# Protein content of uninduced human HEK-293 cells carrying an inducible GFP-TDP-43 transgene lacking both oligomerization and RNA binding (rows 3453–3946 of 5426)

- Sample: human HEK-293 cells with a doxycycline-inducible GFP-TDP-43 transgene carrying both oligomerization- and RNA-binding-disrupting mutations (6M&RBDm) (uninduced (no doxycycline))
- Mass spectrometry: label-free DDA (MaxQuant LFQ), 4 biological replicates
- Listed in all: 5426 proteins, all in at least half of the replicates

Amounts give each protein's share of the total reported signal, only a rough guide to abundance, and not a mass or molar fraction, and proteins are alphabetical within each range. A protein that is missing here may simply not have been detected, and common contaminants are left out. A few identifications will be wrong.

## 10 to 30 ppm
- AAK1
- ABCC1
- ABCF3
- ABL2
- ABLIM1
- ACAD11
- ACBD6
- ACOT13
- ACTMAP
- ACYP1
- ADAMTS5
- ADO
- AFG2A
- AGPAT3
- AGTRAP
- ALDH16A1
- ANKMY2
- ANO6
- ANXA4
- AP1S2
- ARFGAP3
- ARFIP2
- ARHGEF18
- ARL15
- ARL6IP1
- ARL6IP5
- ARPIN
- ARRB2
- AS3MT
- ASDURF
- ATE1
- ATG4B
- ATG5
- ATP11C
- ATP6V1D
- ATP6V1F
- BACC1
- BAX
- BCAT2
- BCKDK
- BCL10
- BIRC5
- BLOC1S1
- BORCS5
- BORCS7
- BRCA1
- BRD1
- BRK1
- BUB1
- C19orf47
- C8orf33
- CA8
- CAAP1
- CACTIN
- CALCOCO1
- CAND2
- CANT1
- CAPN7
- CARMIL2
- CAVIN1
- CBL
- CBX8
- CC2D1B
- CCDC137
- CCDC51
- CCDC88C
- CCDC9
- CCDC91
- CCZ1/CCZ1B
- CD99
- CDC20
- CDC23
- CDC7
- CDCA2
- CDIPT
- CDKN2AIPNL
- CENPC
- CENPK
- CENPU
- CEP135
- CEP170B
- CEP192
- CEP97
- CFDP1
- CHCHD6
- CHD7
- CHEK2
- CHID1
- CHMP7
- CHRAC1
- CHUK
- CLGN
- CLK1/CLK4
- CLSPN
- CNNM3
- CNOT8
- COQ3
- COQ5
- COQ6
- COQ8A
- COQ8B
- COX15
- CSNK1G3
- CTDSPL2
- CTSL
- CUEDC2
- CWC22
- DBR1
- DCAF8
- DCK
- DDA1
- DDX28
- DDX55
- DENND10/DENND10P1
- DERA
- DHODH
- DHRS4
- DNAAF10
- DNAH5
- DNAJC17
- DNAJC5
- DNM1
- DPH1
- DPY30
- DPYSL4
- DTNA/DTNB
- DUS1L
- DUSP12
- EFNB2
- EHBP1
- EHMT2
- EIF1AD
- EIF4E2
- EIPR1
- ELP2
- EMC3
- ENPEP
- ENTR1
- EP400
- EPDR1
- ERCC3
- ERI3
- ERMP1
- ETHE1
- EXD2
- EXOC2
- EXOG
- FARP1
- FBXO7
- FCHO2
- FKBP7
- FLVCR1
- FLYWCH2
- FNBP1L
- FNBP4
- FNDC3A
- FSD1
- FTSJ1
- GALM
- GAMT
- GATC
- GET4
- GFUS
- GHITM
- GINS4
- GIT2
- GLE1
- GLRX
- GM2A
- GMEB2
- GMPR2
- GNAQ
- GOLGA1
- GOLPH3L
- GPATCH11
- GRK2
- GTF2H2C/GTF2H2
- GTPBP3
- HAUS4
- HAUS5
- HAUS8
- HAX1
- HDHD3
- HELZ
- HEMK2
- HIRIP3
- HMG20A
- HMGCL
- HMGN2
- HS2ST1
- HSF1
- IBTK
- INPP5F
- INPPL1
- INTS7
- IPO13
- IQGAP3
- IQSEC1
- ITGA5
- ITGA6
- ITGAV
- IVNS1ABP
- JMJD4
- JTB
- KATNA1
- KATNB1
- KCTD5
- KDM2A
- KIAA0319L
- KIF1B
- KIF3B
- KLHL15
- KNL1
- LANCL2
- LCMT2
- LGMN
- LIMS1
- LIN28B
- LLPH
- LMAN2L
- LMF2
- LPCAT1
- LPCAT2
- LSM1
- LSM14B
- MAP4K4/MINK1
- MAPRE3
- MARK2
- MARS2
- MAX
- MBLAC2
- MCAM
- MCCC1
- MCM3AP
- MEAK7
- MED13
- MED20
- MED23
- MED24
- MED27
- MED8
- MFN2
- MGAT2
- MICALL1
- MICU2
- MIF4GD
- MINDY3
- MINPP1
- MLF2
- MOB4
- MPP2
- MPZL1
- MRPL10
- MRPL20
- MRPL27
- MRPL40
- MRPL42
- MRPL51
- MRPS24
- MSTO1
- MTERF3
- MTIF2
- MTIF3
- MTMR1
- MYL6B
- MYO5A
- NAA16
- NAA40
- NACC1
- NBAS
- NCAPG2
- NDUFA7
- NDUFAF3
- NDUFS8
- NEFL
- NEMP1
- NFATC2IP
- NFYC
- NIBAN1
- NIPSNAP3A
- NISCH
- NIT1
- NOA1
- NR2C1
- NR2F2/NR2F1
- NRP1
- NSL1
- NSMCE1
- NSMCE2
- NSMCE3
- NT5C2
- NUBPL
- NUDT12
- NUDT2
- NUFIP1
- NUP42
- NXT1
- OAS3
- ORC5
- ORC6
- OTUD7B
- OTULIN
- PACS1
- PALD1
- PALM2AKAP2
- PANK4
- PARP2
- PARVA
- PATL1
- PAXIP1
- PBX2
- PCCA
- PCID2
- PCK2
- PDCD10
- PDCL
- PDK1
- PDRG1
- PDZD8
- PEX3
- PGM2L1
- PHKA1
- PIK3C3
- PIR
- PISD
- PLEKHG3
- POLD3
- POLR2G
- POLR3D
- PPCS
- PPIC
- PPP2R5A
- PPP2R5C
- PPP6R2
- PRKAG1
- PSAP
- PSME2
- PSME3IP1
- PSME4
- PSPH
- PTBP2
- PTBP3
- PTP4A2/PTP4A1
- PTPN9
- PUS7L
- PYCR1
- PYCR3
- QDPR
- QNG1
- QSER1
- RAB24
- RAB31
- RAD51AP1
- RAF1
- RALA
- RALB
- RAMAC
- RANGRF
- RAPGEF6
- RBIS
- RBM33
- RBM4B
- RBM5
- RBX1
- RDH14
- RER1
- RETSAT
- RFX1
- RIC8A
- RNF13
- RNF213
- RPAP1
- RPL26L1
- RPP38
- RPS6KA1
- RPS6KB1
- RPTOR
- RRP15
- SACS
- SAP130
- SCCPDH
- SEH1L
- SEPTIN8
- SETD1A
- SH3BGRL
- SH3GL2
- SHOC2
- SIL1
- SLAIN2
- SLBP
- SLC25A12
- SLC27A2
- SLC33A1
- SLC39A10
- SLC4A2
- SLC7A1
- SLX9
- SMARCA2
- SMC6
- SMG7
- SMG9
- SMYD2
- SMYD5
- SNAPIN
- SNF8
- SNRPG/SNRPGP15
- SNUPN
- SNX4
- SOS1
- SPAG7
- SPG21
- SPOUT1
- SPPL2A
- SRA1
- SRC
- SRCAP
- SRXN1
- STEAP3
- STXBP4
- SUN2
- SURF4
- SVIL
- SYNRG
- TAF4
- TAMM41
- TARBP1
- TBC1D23
- TBC1D5
- TBCC
- THEM6
- THG1L
- TIA1
- TIMM23/TIMM23B
- TK1
- TLE1
- TMED5
- TMEM126A
- TMEM30A
- TMEM65
- TNIP1
- TNRC6B
- TOM1L2
- TOR1A
- TPM1
- TPM2
- TPP1
- TPRKB
- TRAF2
- TRIM26
- TRIM56
- TRIP4
- TRMT13
- TRMU
- TSC2
- TSC22D4
- TSSC4
- TTK
- TUBA1C
- TUT4
- TWSG1
- UAP1L1
- UBE4B
- UBQLN4
- UFSP2
- UNG
- USF1
- USP13
- USP38
- UTP11
- VAV2
- VCPIP1
- VMA21
- VPS13C
- VPS28
- VPS33A
- VPS33B
- VPS51
- VPS53
- VTI1B
- WASH3P/WASH2P/WASHC1
- WDR55
- WIPF2
- YEATS4
- YIPF5
- YOD1
- YTHDF1
- ZC3H7A
- ZCCHC9
- ZNF148
- ZNF330
- ZNF629
- ZNF787
- ZNG1A/ZNG1B/ZNG1E/…
- ZNHIT2